# Abi1 (Abl interactor 1) in Mus musculus (entries 1 to 208 of 417)

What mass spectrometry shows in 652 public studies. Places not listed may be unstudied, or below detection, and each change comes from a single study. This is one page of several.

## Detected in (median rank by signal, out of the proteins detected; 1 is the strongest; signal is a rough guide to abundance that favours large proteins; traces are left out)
• olfactory bulb [#450 of 5200 (2 studies, 440 to 460)]
• kidney glomerulus [#610 of 8800 (1 study)]
• dentate gyrus [#420 of 3800 (2 studies, 400 to 430)]
• cultured hippocampal neurons [#460 of 4400 (1 study)]
• frontal cortex [#530 of 5400 (2 studies, 430 to 640)]
• prefrontal cortex [#630 of 5600 (4 studies, 360 to 1300)]
• hepatoma cells [#830 of 8600 (1 study)]
• midbrain [#660 of 5100 (1 study)]
• mixed forebrain culture [#550 of 3300 (1 study)]
• striatum [#690 of 4700 (11 studies, middle half 610 to 810)]
• hippocampal graft (Homo sapiens with Mus musculus) [#880 of 7600 (1 study)]
• hippocampus [#650 of 4000 (46 studies, middle half 540 to 810)]
• hippocampal neurons [#880 of 7300 (2 studies, 670 to 1100)]
• corpus callosum [#740 of 5100 (2 studies)]
• bone marrow inflammatory monocytes [#860 of 6700 (1 study)]
• lung neutrophils [#690 of 4000 (2 studies, 380 to 1000)]
• bone marrow neutrophils [#680 of 3700 (4 studies, 560 to 1000)]
• cultured microglia [#940 of 7000 (1 study)]
• cecal submucosal edema [#540 of 2100 (1 study)]
• macrophages [#880 of 5500 (2 studies, 860 to 900)]
• bone marrow-derived macrophages [#720 of 3600 (13 studies, middle half 700 to 810)]
• induced regulatory T cells [#740 of 3800 (1 study)]
• liver-recruited macrophages [#820 of 4600 (1 study)]
• cortex [#610 of 2500 (5 studies, 380 to 1700)]
• lung fibroblasts [#1000 of 7100 (1 study)]
• Hoxb8-derived macrophages [#800 of 4300 (1 study)]
• E0771 cells [#960 of 6000 (1 study)]
• hippocampal CA pyramidal cell layer [#760 of 3800 (1 study)]
• primary neurons [#1200 of 9200 (1 study)]
• cancer-associated fibroblasts [#940 of 5500 (1 study)]
• brain [#860 of 4400 (41 studies, middle half 700 to 1100)]
• 3T3-L1 adipocytes [#710 of 3000 (1 study)]
• J774A.1 cells [#1000 of 5900 (1 study)]
• cortico-hippocampal neurons [#830 of 3800 (1 study)]
• Purkinje cells [#690 of 2600 (1 study)]
• bone marrow pro/pre-B cells [#880 of 4200 (1 study)]
• nucleus accumbens [#600 of 1900 (3 studies, 510 to 920)]
• preosteoclasts [#1000 of 5600 (1 study)]
• synovial fluid [#620 of 2000 (1 study)]
• cerebral cortex [#950 of 4400 (16 studies, middle half 670 to 1200)]
• tenocytes [#1100 of 6200 (1 study)]
• osteoclasts [#840 of 3400 (1 study)]
• forebrain [#990 of 4700 (2 studies, 610 to 1400)]
• intestine [#1300 of 7800 (2 studies, 970 to 1600)]
• hypothalamus [#1100 of 5000 (8 studies, middle half 790 to 1400)]
• intestinal crypts [#930 of 3800 (2 studies, 460 to 1400)]
• blood myeloid cells [#1200 of 6000 (1 study)]
• ovary [#1300 of 6900 (2 studies, 540 to 2000)]
• motor cortex [#700 of 2100 (1 study)]
• paw skin [#1300 of 6900 (2 studies)]
• thalamus [#1100 of 5200 (2 studies, 880 to 1300)]
• dentate gyrus granule cell layer [#950 of 3700 (1 study)]
• late 1-cell embryo [#1100 of 5200 (2 studies, 1000 to 1200)]
• large intestine [#1400 of 7300 (1 study)]
• monocytic MDSCs [#700 of 1900 (1 study)]
• late 2-cell embryo [#1200 of 5200 (2 studies, 930 to 1400)]
• forebrain excitatory neurons [#1100 of 4700 (1 study)]
• spinal cord macrophages [#1500 of 8400 (1 study)]
• glomeruli [#1600 of 9700 (1 study)]
• cortical neurons [#1200 of 5200 (8 studies, middle half 890 to 1800)]
• natural killer cells [#1100 of 4600 (1 study)]
• femur [#1300 of 6200 (1 study)]
• pluripotent stem cells [#1400 of 7000 (1 study)]
• ventral tegmental area [#940 of 3200 (1 study)]
• pericytes [#1200 of 5000 (1 study)]
• microglia [#1300 of 6000 (9 studies, middle half 1200 to 1700)]
• MII oocytes [#1200 of 5200 (2 studies, 960 to 1500)]
• forearm bone [#1300 of 6400 (1 study)]
• pelvis [#1300 of 6100 (1 study)]
• peritoneal macrophages [#1400 of 6800 (1 study)]
• CD8+ T cells [#1400 of 6600 (13 studies, middle half 1100 to 1700)]
• Th17 cells [#1200 of 4600 (2 studies, 900 to 1400)]
• BMA3.1A7 cells [#1300 of 5500 (1 study)]
• splenic red pulp macrophages [#1400 of 6400 (1 study)]
• glomerular endothelial cells [#1100 of 4000 (1 study)]
• lineage-negative bone marrow cells [#1100 of 4000 (1 study)]
• liver sinusoidal endothelial cells [#1400 of 6500 (1 study)]
• RAW264.7 cells [#1300 of 5100 (4 studies, 900 to 2100)]
• cerebellum [#1100 of 3600 (11 studies, middle half 590 to 1300)]
• dorsal root ganglion macrophages [#770 of 1900 (1 study)]
• brainstem [#1300 of 5000 (2 studies, 1000 to 1500)]
• ML-1 cells [#1500 of 7000 (1 study)]
• immortalized bone marrow-derived macrophages [#1200 of 4400 (5 studies, 560 to 1900)]
• tear fluid [#680 of 1300 (2 studies, 560 to 800)]
• small cell lung cancer cells [#1400 of 5700 (1 study)]
• CD4+ T cells [#1600 of 7100 (7 studies, 1200 to 2300)]
• C2C12 cells [#1500 of 6100 (2 studies, 1400 to 1600)]
• bone marrow-derived macrophages (Mus musculus with Mycobacterium avium) [#890 of 2100 (1 study)]
• stomach [#1700 of 7700 (3 studies, 1000 to 1900)]
• sublingual gland [#1200 of 3900 (1 study)]
• mesangial cells [#1100 of 3500 (1 study)]
• astrocytes [#1600 of 6800 (2 studies, 1000 to 2200)]
• thoracic aorta [#1700 of 7900 (1 study)]
• dorsal root ganglion [#1700 of 7900 (3 studies, 1700 to 3300)]
• lung adenocarcinoma cells [#1500 of 5500 (1 study)]
• MEF cells [#1400 of 5100 (1 study)]
• sciatic nerve [#1500 of 5500 (6 studies, 1200 to 2000)]
• spleen T cells [#1200 of 3300 (1 study)]
• CGR8 cells [#1600 of 6000 (1 study)]
• podocytes [#1500 of 5500 (2 studies)]
• jejunum [#1800 of 7600 (2 studies, 1400 to 2100)]
• caudate putamen [#780 of 1500 (1 study)]
• epididymal white adipose tissue [#1600 of 6200 (3 studies, 1500 to 3300)]
• lymph node T cells [#1700 of 7000 (1 study)]
• NIH-3T3 cells [#1400 of 4900 (7 studies, 890 to 2000)]
• granulosa cells [#1200 of 3200 (1 study)]
• activated B cells [#1800 of 7800 (2 studies, 1600 to 2100)]
• colon epithelial cells [#1600 of 5800 (4 studies, 1200 to 1900)]
• peripheral nerve [#1100 of 2900 (1 study)]
• medial prefrontal cortex [#1000 of 2400 (1 study)]
• immortalized macrophages [#1200 of 3400 (2 studies, 660 to 1800)]
• pancreatic cancer cells [#1800 of 7100 (1 study)]
• renal proximal tubule cells [#950 of 2000 (1 study)]
• neural retina [#1700 of 6200 (2 studies, 1600 to 1700)]
• bone marrow monocytes [#1400 of 4100 (1 study)]
• B16 cells [#1600 of 5600 (1 study)]
• mammary tumor cells [#1100 of 2800 (2 studies, 1000 to 1200)]
• spinal cord [#1200 of 3300 (5 studies, 700 to 1800)]
• muscle stem cells [#1600 of 5900 (2 studies, 1500 to 1800)]
• lung [#1500 of 5000 (21 studies, middle half 1100 to 1700)]
• embryonic fibroblasts [#1600 of 5500 (23 studies, middle half 1400 to 1900)]
• leukemia stem cells [#1700 of 6100 (2 studies, 1400 to 2000)]
• pancreatic epithelial cells [#1600 of 5400 (1 study)]
• subcutaneous white adipose tissue [#1700 of 6100 (3 studies, 1600 to 2400)]
• gonadal white adipocytes [#1900 of 7600 (1 study)]
• spleen B cells [#1700 of 5900 (2 studies, 1500 to 1900)]
• AML cells [#1700 of 5600 (1 study)]
• Hoxb8-derived neutrophils [#1400 of 3900 (1 study)]
• distal colon [#1700 of 6000 (1 study)]
• retina [#1500 of 4600 (8 studies, middle half 1300 to 1900)]
• blood progenitor cells [#2000 of 8300 (1 study)]
• small intestine epithelium [#1600 of 4900 (1 study)]
• submandibular gland [#1400 of 3900 (1 study)]
• spleen [#1800 of 6300 (12 studies, middle half 1700 to 2400)]
• embryonic cerebral cortex [#1800 of 6200 (2 studies, 1600 to 1900)]
• brain endothelial cells [#1500 of 4300 (5 studies, 1300 to 2000)]
• liver endothelial cells [#1400 of 4100 (1 study)]
• thymus [#2000 of 7800 (3 studies, 1900 to 2000)]
• bone marrow [#1500 of 4400 (4 studies, 1300 to 1900)]
• skin [#1600 of 5100 (2 studies, 1300 to 2000)]
• B cells [#1800 of 6000 (3 studies, 1300 to 3600)]
• alveolar macrophages [#1500 of 4000 (1 study)]
• peritoneal mast cells [#1600 of 4700 (1 study)]
• CLU177 cells [#1500 of 4100 (1 study)]
• spermatocytes [#2000 of 7000 (1 study)]
• proximal colon [#1800 of 5900 (1 study)]
• mIMCD-3 cells [#1700 of 5100 (2 studies, 1200 to 2200)]
• aortic arch [#990 of 1700 (1 study)]
• cytotoxic T cells [#2000 of 6600 (5 studies, 1900 to 2100)]
• visceral adipose tissue [#1900 of 6300 (2 studies, 1800 to 2100)]
• preMegE bone marrow progenitors [#1600 of 4200 (1 study)]
• neuroblastoma tumor [#2200 of 8200 (2 studies, 1800 to 2600)]
• primary myoblasts [#1900 of 6000 (1 study)]
• gonadal adipose tissue [#2000 of 6400 (1 study)]
• peritoneal exudate cells [#1700 of 4700 (1 study)]
• small intestine [#1900 of 6000 (2 studies, 1300 to 2500)]
• glomerulus [#1600 of 4100 (4 studies, 840 to 1800)]
• medial forebrain bundle [#970 of 1500 (1 study)]
• ventral mesencephalon [#970 of 1500 (1 study)]
• ileum [#2000 of 6100 (1 study)]
• saliva [#1300 of 2700 (1 study)]
• γδT17 cells [#2000 of 6100 (1 study)]
• kidney abscess (Mus musculus with Staphylococcus aureus) [#1200 of 2100 (1 study)]
• bEnd.3 cells [#1900 of 5300 (2 studies, 1800 to 2000)]
• preCFU-E bone marrow progenitors [#1700 of 4400 (1 study)]
• cerebral microvessels [#1300 of 2300 (1 study)]
• anterior presomitic mesoderm [#2300 of 7500 (1 study)]
• intestinal epithelial cells [#2200 of 7300 (1 study)]
• marginal zone B cells [#1800 of 4900 (1 study)]
• naive CD8+ T cells [#1800 of 4700 (2 studies, 1500 to 2100)]
• splenic marginal zone B cells [#1800 of 4900 (1 study)]
• colon (Mus musculus with Citrobacter rodentium) [#1800 of 4700 (1 study)]
• cecum [#1700 of 4200 (1 study)]
• kidney [#2000 of 5800 (18 studies, middle half 1700 to 2300)]
• IMG microglial cells [#2300 of 7700 (2 studies, 2100 to 2600)]
• iKras PDAC cells [#1900 of 5100 (1 study)]
• blastocyst [#1800 of 4400 (3 studies, 1300 to 2400)]
• posterior presomitic mesoderm [#2300 of 7400 (1 study)]
• KPK cells [#1600 of 3700 (1 study)]
• aorta [#1800 of 4400 (3 studies, 1200 to 2100)]
• pancreas [#2300 of 7400 (2 studies, 2100 to 2500)]
• primary hepatocytes [#1900 of 4900 (2 studies, 1600 to 2200)]
• pancreatic islets [#2300 of 7200 (4 studies, 2000 to 2600)]
• Paneth cells [#1800 of 4600 (1 study)]
• calvaria [#1800 of 4600 (1 study)]
• colonic mucus [#1100 of 1500 (1 study)]
• colon epithelium (Mus musculus with Citrobacter rodentium) [#2200 of 6300 (1 study)]
• subcutaneous adipose tissue [#2100 of 6200 (2 studies, 2100 to 2200)]
• bone marrow-derived dendritic cells [#1500 of 2900 (2 studies, 1300 to 1700)]
• pancreatic cancer organoids [#2000 of 5100 (1 study)]
• RAW264.7 cells (Mus musculus with Streptococcus suis) [#1500 of 2800 (1 study)]
• tendon [#1700 of 3600 (1 study)]
• Neuro-2a cells [#2000 of 5200 (2 studies, 1900 to 2100)]
• T cells [#2200 of 6100 (3 studies, 1400 to 2900)]
• MutuDC cells [#2200 of 6400 (1 study)]
• fibroblasts [#2200 of 6400 (2 studies, 2100 to 2300)]
• Th2 cells [#2400 of 7200 (2 studies, 1500 to 3200)]
• Hoxb8 progenitor cells [#1900 of 4800 (1 study)]
• hematopoietic progenitor cells [#2300 of 6600 (1 study)]
• adipose tissue [#2300 of 6500 (1 study)]
• cortical thymic epithelial cells [#1500 of 2900 (1 study)]
• activated CD4+ T cells [#1900 of 4600 (2 studies)]
• LM3 cells [#2200 of 5800 (1 study)]
• KP-1 cells [#1700 of 3600 (1 study)]
• LLC cells [#2100 of 5500 (1 study)]
• somites [#2500 of 7500 (1 study)]
• Paneth cells (Mus musculus with Salmonella enterica) [#2000 of 4600 (1 study)]
• cortical neurons (Mus musculus with West Nile virus) [#2000 of 4800 (1 study)]